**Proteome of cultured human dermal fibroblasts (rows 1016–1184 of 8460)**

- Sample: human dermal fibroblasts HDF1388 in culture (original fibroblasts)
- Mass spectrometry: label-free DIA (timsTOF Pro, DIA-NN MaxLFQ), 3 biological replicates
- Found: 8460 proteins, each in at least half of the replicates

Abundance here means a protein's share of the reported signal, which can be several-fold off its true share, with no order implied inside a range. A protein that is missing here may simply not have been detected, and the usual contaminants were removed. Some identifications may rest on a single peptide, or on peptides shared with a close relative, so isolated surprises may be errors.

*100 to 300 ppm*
{"Gene name": "ACADVL", "Accession": "P49748", "Protein name": "Very long-chain specific acyl-CoA dehydrogenase, mitochondrial"}
{"Gene name": "ACBD3", "Accession": "Q9H3P7", "Protein name": "Golgi resident protein GCP60"}
{"Gene name": "ACO1", "Accession": "P21399", "Protein name": "Cytoplasmic aconitate hydratase"}
{"Gene name": "ACO2", "Accession": "Q99798", "Protein name": "Aconitate hydratase, mitochondrial"}
{"Gene name": "ACP2", "Accession": "P11117", "Protein name": "Lysosomal acid phosphatase"}
{"Gene name": "ACSM5", "Accession": "Q6NUN0", "Protein name": "Acyl-coenzyme A synthetase ACSM5, mitochondrial"}
{"Gene name": "AIFM1", "Accession": "O95831", "Protein name": "Apoptosis-inducing factor 1, mitochondrial"}
{"Gene name": "AIMP1", "Accession": "Q12904", "Protein name": "Aminoacyl tRNA synthase complex-interacting multifunctional protein 1"}
{"Gene name": "AKAP17A", "Accession": "Q02040", "Protein name": "A-kinase anchor protein 17A"}
{"Gene name": "AKR1C1", "Accession": "Q04828", "Protein name": "Aldo-keto reductase family 1 member C1"}
{"Gene name": "ALDH1B1", "Accession": "P30837", "Protein name": "Aldehyde dehydrogenase X, mitochondrial"}
{"Gene name": "ALG2", "Accession": "Q9H553", "Protein name": "Alpha-1,3/1,6-mannosyltransferase ALG2"}
{"Gene name": "AMPD2", "Accession": "Q01433", "Protein name": "AMP deaminase 2"}
{"Gene name": "AP1M1", "Accession": "Q9BXS5", "Protein name": "AP-1 complex subunit mu-1"}
{"Gene name": "AP3M1", "Accession": "Q9Y2T2", "Protein name": "AP-3 complex subunit mu-1"}
{"Gene name": "ARL8B", "Accession": "Q9NVJ2", "Protein name": "ADP-ribosylation factor-like protein 8B"}
{"Gene name": "ARPC1A", "Accession": "Q92747", "Protein name": "Actin-related protein 2/3 complex subunit 1A"}
{"Gene name": "ASNS", "Accession": "P08243", "Protein name": "Asparagine synthetase [glutamine-hydrolyzing]"}
{"Gene name": "ATP1B1", "Accession": "P05026", "Protein name": "Sodium/potassium-transporting ATPase subunit beta-1"}
{"Gene name": "ATP5ME", "Accession": "P56385", "Protein name": "ATP synthase F(0) complex subunit e, mitochondrial"}
{"Gene name": "ATP5MK", "Accession": "Q96IX5", "Protein name": "ATP synthase F(0) complex subunit k, mitochondrial"}
{"Gene name": "BCR", "Accession": "P11274", "Protein name": "Breakpoint cluster region protein"}
{"Gene name": "BLOC1S2", "Accession": "Q6QNY1", "Protein name": "Biogenesis of lysosome-related organelles complex 1 subunit 2"}
{"Gene name": "BST1", "Accession": "Q10588", "Protein name": "ADP-ribosyl cyclase/cyclic ADP-ribose hydrolase 2"}
{"Gene name": "C11orf54", "Accession": "Q9H0W9", "Protein name": "Ester hydrolase C11orf54"}
{"Gene name": "CCDC47", "Accession": "Q96A33", "Protein name": "PAT complex subunit CCDC47"}
{"Gene name": "CD47", "Accession": "Q08722", "Protein name": "Leukocyte surface antigen CD47"}
{"Gene name": "CD99", "Accession": "P14209", "Protein name": "CD99 antigen"}
{"Gene name": "CIRBP", "Accession": "Q14011", "Protein name": "Cold-inducible RNA-binding protein"}
{"Gene name": "COL3A1", "Accession": "P02461", "Protein name": "Collagen alpha-1(III) chain"}
{"Gene name": "COLGALT1", "Accession": "Q8NBJ5", "Protein name": "Procollagen galactosyltransferase 1"}
{"Gene name": "COPA", "Accession": "P53621", "Protein name": "Coatomer subunit alpha"}
{"Gene name": "COPS4", "Accession": "Q9BT78", "Protein name": "COP9 signalosome complex subunit 4"}
{"Gene name": "COPZ2", "Accession": "Q9P299", "Protein name": "Coatomer subunit zeta-2"}
{"Gene name": "COX6B1", "Accession": "P14854", "Protein name": "Cytochrome c oxidase subunit 6B1"}
{"Gene name": "CSDE1", "Accession": "O75534", "Protein name": "Cold shock domain-containing protein E1"}
{"Gene name": "CTNNA1", "Accession": "P35221", "Protein name": "Catenin alpha-1"}
{"Gene name": "CTNND1", "Accession": "O60716", "Protein name": "Catenin delta-1"}
{"Gene name": "CYBRD1", "Accession": "Q53TN4", "Protein name": "Plasma membrane ascorbate-dependent reductase CYBRD1"}
{"Gene name": "DAP", "Accession": "P51397", "Protein name": "Death-associated protein 1"}
{"Gene name": "DDX17", "Accession": "Q92841", "Protein name": "Probable ATP-dependent RNA helicase DDX17"}
{"Gene name": "DEK", "Accession": "P35659", "Protein name": "Protein DEK"}
{"Gene name": "DNAJA2", "Accession": "O60884", "Protein name": "DnaJ homolog subfamily A member 2"}
{"Gene name": "DNAJC13", "Accession": "O75165", "Protein name": "DnaJ homolog subfamily C member 13"}
{"Gene name": "DRG2", "Accession": "P55039", "Protein name": "Developmentally-regulated GTP-binding protein 2"}
{"Gene name": "DUSP3", "Accession": "P51452", "Protein name": "Dual specificity protein phosphatase 3"}
{"Gene name": "ECM1", "Accession": "Q16610", "Protein name": "Extracellular matrix protein 1"}
{"Gene name": "EFTUD2", "Accession": "Q15029", "Protein name": "116 kDa U5 small nuclear ribonucleoprotein component"}
{"Gene name": "EIF3E", "Accession": "P60228", "Protein name": "Eukaryotic translation initiation factor 3 subunit E"}
{"Gene name": "EIF3I", "Accession": "Q13347", "Protein name": "Eukaryotic translation initiation factor 3 subunit I"}
{"Gene name": "EIF3L", "Accession": "Q9Y262", "Protein name": "Eukaryotic translation initiation factor 3 subunit L"}
{"Gene name": "EIF4A3", "Accession": "P38919", "Protein name": "Eukaryotic initiation factor 4A-III"}
{"Gene name": "EIF4E", "Accession": "P06730", "Protein name": "Eukaryotic translation initiation factor 4E"}
{"Gene name": "EIF5B", "Accession": "O60841", "Protein name": "Eukaryotic translation initiation factor 5B"}
{"Gene name": "ENG", "Accession": "P17813", "Protein name": "Endoglin"}
{"Gene name": "ERLIN1", "Accession": "O75477", "Protein name": "Erlin-1"}
{"Gene name": "ERO1A", "Accession": "Q96HE7", "Protein name": "ERO1-like protein alpha"}
{"Gene name": "ESYT2", "Accession": "A0FGR8", "Protein name": "Extended synaptotagmin-2"}
{"Gene name": "ETFA", "Accession": "P13804", "Protein name": "Electron transfer flavoprotein subunit alpha, mitochondrial"}
{"Gene name": "EXOC4", "Accession": "Q96A65", "Protein name": "Exocyst complex component 4"}
{"Gene name": "EXOC6B", "Accession": "Q9Y2D4", "Protein name": "Exocyst complex component 6B"}
{"Gene name": "FGF2", "Accession": "P09038", "Protein name": "Fibroblast growth factor 2"}
{"Gene name": "FH", "Accession": "P07954", "Protein name": "Fumarate hydratase, mitochondrial"}
{"Gene name": "FKBP11", "Accession": "Q9NYL4", "Protein name": "Peptidyl-prolyl cis-trans isomerase FKBP11"}
{"Gene name": "FKBP7", "Accession": "Q9Y680", "Protein name": "Peptidyl-prolyl cis-trans isomerase FKBP7"}
{"Gene name": "FLOT1", "Accession": "O75955", "Protein name": "Flotillin-1"}
{"Gene name": "GART", "Accession": "P22102", "Protein name": "Trifunctional purine biosynthetic protein adenosine-3"}
{"Gene name": "GCLM", "Accession": "P48507", "Protein name": "Glutamate--cysteine ligase regulatory subunit"}
{"Gene name": "GDI1", "Accession": "P31150", "Protein name": "Rab GDP dissociation inhibitor alpha"}
{"Gene name": "GMPS", "Accession": "P49915", "Protein name": "GMP synthase [glutamine-hydrolyzing]"}
{"Gene name": "GNA13", "Accession": "Q14344", "Protein name": "Guanine nucleotide-binding protein subunit alpha-13"}
{"Gene name": "GNAQ", "Accession": "P50148", "Protein name": "Guanine nucleotide-binding protein G(q) subunit alpha"}
{"Gene name": "GNPDA1", "Accession": "P46926", "Protein name": "Glucosamine-6-phosphate deaminase 1"}
{"Gene name": "GOLT1B", "Accession": "Q9Y3E0", "Protein name": "Vesicle transport protein GOT1B"}
{"Gene name": "GORASP2", "Accession": "Q9H8Y8", "Protein name": "Golgi reassembly-stacking protein 2"}
{"Gene name": "GPC1", "Accession": "P35052", "Protein name": "Glypican-1"}
{"Gene name": "GREM1", "Accession": "O60565", "Protein name": "Gremlin-1"}
{"Gene name": "GRPEL1", "Accession": "Q9HAV7", "Protein name": "GrpE protein homolog 1, mitochondrial"}
{"Gene name": "GSTK1", "Accession": "Q9Y2Q3", "Protein name": "Glutathione S-transferase kappa 1"}
{"Gene name": "HADH", "Accession": "Q16836", "Protein name": "Hydroxyacyl-coenzyme A dehydrogenase, mitochondrial"}
{"Gene name": "HAS1", "Accession": "Q92839", "Protein name": "Hyaluronan synthase 1"}
{"Gene name": "HEXA", "Accession": "P06865", "Protein name": "Beta-hexosaminidase subunit alpha"}
{"Gene name": "HNRNPA3", "Accession": "P51991", "Protein name": "Heterogeneous nuclear ribonucleoprotein A3"}
{"Gene name": "HSPH1", "Accession": "Q92598", "Protein name": "Heat shock protein 105 kDa"}
{"Gene name": "ISLR", "Accession": "O14498", "Protein name": "Immunoglobulin superfamily containing leucine-rich repeat protein"}
{"Gene name": "ITGA1", "Accession": "P56199", "Protein name": "Integrin alpha-1"}
{"Gene name": "ITGA3", "Accession": "P26006", "Protein name": "Integrin alpha-3"}
{"Gene name": "KANK2", "Accession": "Q63ZY3", "Protein name": "KN motif and ankyrin repeat domain-containing protein 2"}
{"Gene name": "KLC4", "Accession": "Q9NSK0", "Protein name": "Kinesin light chain 4"}
{"Gene name": "KTN1", "Accession": "Q86UP2", "Protein name": "Kinectin"}
{"Gene name": "LACTB", "Accession": "P83111", "Protein name": "Serine beta-lactamase-like protein LACTB, mitochondrial"}
{"Gene name": "LAMB2", "Accession": "P55268", "Protein name": "Laminin subunit beta-2"}
{"Gene name": "LBH", "Accession": "Q53QV2", "Protein name": "Protein LBH"}
{"Gene name": "LMCD1", "Accession": "Q9NZU5", "Protein name": "LIM and cysteine-rich domains protein 1"}
{"Gene name": "LNPK", "Accession": "Q9C0E8", "Protein name": "Endoplasmic reticulum junction formation protein lunapark"}
{"Gene name": "LSM2", "Accession": "Q9Y333", "Protein name": "U6 snRNA-associated Sm-like protein LSm2"}
{"Gene name": "LYPLA1", "Accession": "O75608", "Protein name": "Acyl-protein thioesterase 1"}
{"Gene name": "MANF", "Accession": "P55145", "Protein name": "Mesencephalic astrocyte-derived neurotrophic factor"}
{"Gene name": "MAT2A", "Accession": "P31153", "Protein name": "S-adenosylmethionine synthase isoform type-2"}
{"Gene name": "MEAK7", "Accession": "Q6P9B6", "Protein name": "MTOR-associated protein MEAK7"}
{"Gene name": "MME", "Accession": "P08473", "Protein name": "Neprilysin"}
{"Gene name": "MMP2", "Accession": "P08253", "Protein name": "72 kDa type IV collagenase"}
{"Gene name": "MOGS", "Accession": "Q13724", "Protein name": "Mannosyl-oligosaccharide glucosidase"}
{"Gene name": "MPDU1", "Accession": "O75352", "Protein name": "Mannose-P-dolichol utilization defect 1 protein"}
{"Gene name": "MT-ATP6", "Accession": "P00846", "Protein name": "ATP synthase F(0) complex subunit a"}
{"Gene name": "MTPN", "Accession": "P58546", "Protein name": "Myotrophin"}
{"Gene name": "MYO1B", "Accession": "O43795", "Protein name": "Unconventional myosin-Ib"}
{"Gene name": "NAP1L1", "Accession": "P55209", "Protein name": "Nucleosome assembly protein 1-like 1"}
{"Gene name": "NCKAP1", "Accession": "Q9Y2A7", "Protein name": "Nck-associated protein 1"}
{"Gene name": "NDUFA13", "Accession": "Q9P0J0", "Protein name": "NADH dehydrogenase [ubiquinone] 1 alpha subcomplex subunit 13"}
{"Gene name": "NEK9", "Accession": "Q8TD19", "Protein name": "Serine/threonine-protein kinase Nek9"}
{"Gene name": "NPM3", "Accession": "O75607", "Protein name": "Nucleoplasmin-3"}
{"Gene name": "NT5C2", "Accession": "P49902", "Protein name": "Cytosolic purine 5'-nucleotidase"}
{"Gene name": "P4HA2", "Accession": "O15460", "Protein name": "Prolyl 4-hydroxylase subunit alpha-2"}
{"Gene name": "PFDN2", "Accession": "Q9UHV9", "Protein name": "Prefoldin subunit 2"}
{"Gene name": "PFKL", "Accession": "P17858", "Protein name": "ATP-dependent 6-phosphofructokinase, liver type"}
{"Gene name": "PLD3", "Accession": "Q8IV08", "Protein name": "5'-3' exonuclease PLD3"}
{"Gene name": "PNP", "Accession": "P00491", "Protein name": "Purine nucleoside phosphorylase"}
{"Gene name": "POGLUT3", "Accession": "Q7Z4H8", "Protein name": "Protein O-glucosyltransferase 3"}
{"Gene name": "PPP1R18", "Accession": "Q6NYC8", "Protein name": "Phostensin"}
{"Gene name": "PPP1R2C", "Accession": "O14990", "Protein name": "Protein phosphatase inhibitor 2 family member C"}
{"Gene name": "PPP1R7", "Accession": "Q15435", "Protein name": "Protein phosphatase 1 regulatory subunit 7"}
{"Gene name": "PRKACA", "Accession": "P17612", "Protein name": "cAMP-dependent protein kinase catalytic subunit alpha"}
{"Gene name": "PRKAR2A", "Accession": "P13861", "Protein name": "cAMP-dependent protein kinase type II-alpha regulatory subunit"}
{"Gene name": "PSMC5", "Accession": "P62195", "Protein name": "26S proteasome regulatory subunit 8"}
{"Gene name": "PSMD4", "Accession": "P55036", "Protein name": "26S proteasome non-ATPase regulatory subunit 4"}
{"Gene name": "PSMD9", "Accession": "O00233", "Protein name": "26S proteasome non-ATPase regulatory subunit 9"}
{"Gene name": "PTMS", "Accession": "P20962", "Protein name": "Parathymosin"}
{"Gene name": "PXN", "Accession": "P49023", "Protein name": "Paxillin"}
{"Gene name": "RAB21", "Accession": "Q9UL25", "Protein name": "Ras-related protein Rab-21"}
{"Gene name": "RANBP1", "Accession": "P43487", "Protein name": "Ran-specific GTPase-activating protein"}
{"Gene name": "RAP2B", "Accession": "P61225", "Protein name": "Ras-related protein Rap-2b"}
{"Gene name": "RBM3", "Accession": "P98179", "Protein name": "RNA-binding protein 3"}
{"Gene name": "RDH11", "Accession": "Q8TC12", "Protein name": "Retinol dehydrogenase 11"}
{"Gene name": "RETREG3", "Accession": "Q86VR2", "Protein name": "Reticulophagy regulator 3"}
{"Gene name": "RHOG", "Accession": "P84095", "Protein name": "Rho-related GTP-binding protein RhoG"}
{"Gene name": "RPL36", "Accession": "Q9Y3U8", "Protein name": "Large ribosomal subunit protein eL36"}
{"Gene name": "RUVBL2", "Accession": "Q9Y230", "Protein name": "RuvB-like 2"}
{"Gene name": "S100A16", "Accession": "Q96FQ6", "Protein name": "Protein S100-A16"}
{"Gene name": "SCP2", "Accession": "P22307", "Protein name": "Sterol carrier protein 2"}
{"Gene name": "SEC13", "Accession": "P55735", "Protein name": "Protein SEC13 homolog"}
{"Gene name": "SEC61G", "Accession": "P60059", "Protein name": "Protein transport protein Sec61 subunit gamma"}
{"Gene name": "SF3B1", "Accession": "O75533", "Protein name": "Splicing factor 3B subunit 1"}
{"Gene name": "SH3GLB1", "Accession": "Q9Y371", "Protein name": "Endophilin-B1"}
{"Gene name": "SLC3A2", "Accession": "P08195", "Protein name": "Amino acid transporter heavy chain SLC3A2"}
{"Gene name": "SLIT3", "Accession": "O75094", "Protein name": "Slit homolog 3 protein"}
{"Gene name": "SMS", "Accession": "P52788", "Protein name": "Spermine synthase"}
{"Gene name": "SNU13", "Accession": "P55769", "Protein name": "NHP2-like protein 1"}
{"Gene name": "SNX1", "Accession": "Q13596", "Protein name": "Sorting nexin-1"}
{"Gene name": "SNX18", "Accession": "Q96RF0", "Protein name": "Sorting nexin-18"}
{"Gene name": "SPPL2A", "Accession": "Q8TCT8", "Protein name": "Signal peptide peptidase-like 2A"}
{"Gene name": "SSBP1", "Accession": "Q04837", "Protein name": "Single-stranded DNA-binding protein, mitochondrial"}
{"Gene name": "SSRP1", "Accession": "Q08945", "Protein name": "FACT complex subunit SSRP1"}
{"Gene name": "STIM1", "Accession": "Q13586", "Protein name": "Stromal interaction molecule 1"}
{"Gene name": "STING1", "Accession": "Q86WV6", "Protein name": "Stimulator of interferon genes protein"}
{"Gene name": "STMN2", "Accession": "Q93045", "Protein name": "Stathmin-2"}
{"Gene name": "STX12", "Accession": "Q86Y82", "Protein name": "Syntaxin-12"}
{"Gene name": "SUCLG1", "Accession": "P53597", "Protein name": "Succinate--CoA ligase [ADP/GDP-forming] subunit alpha, mitochondrial"}
{"Gene name": "THRAP3", "Accession": "Q9Y2W1", "Protein name": "Thyroid hormone receptor-associated protein 3"}
{"Gene name": "TMPO", "Accession": "P42167", "Protein name": "Lamina-associated polypeptide 2, isoforms beta/gamma"}
{"Gene name": "TNS1", "Accession": "Q9HBL0", "Protein name": "Tensin-1"}
{"Gene name": "TPBG", "Accession": "Q13641", "Protein name": "Trophoblast glycoprotein"}
{"Gene name": "TPM1", "Accession": "P09493", "Protein name": "Tropomyosin alpha-1 chain"}
{"Gene name": "TXNDC12", "Accession": "O95881", "Protein name": "Thioredoxin domain-containing protein 12"}
{"Gene name": "UBE2M", "Accession": "P61081", "Protein name": "NEDD8-conjugating enzyme Ubc12"}
{"Gene name": "UQCRC1", "Accession": "P31930", "Protein name": "Cytochrome b-c1 complex subunit 1, mitochondrial"}
{"Gene name": "UQCRC2", "Accession": "P22695", "Protein name": "Cytochrome b-c1 complex subunit 2, mitochondrial"}
{"Gene name": "VASP", "Accession": "P50552", "Protein name": "Vasodilator-stimulated phosphoprotein"}
{"Gene name": "XPO1", "Accession": "O14980", "Protein name": "Exportin-1"}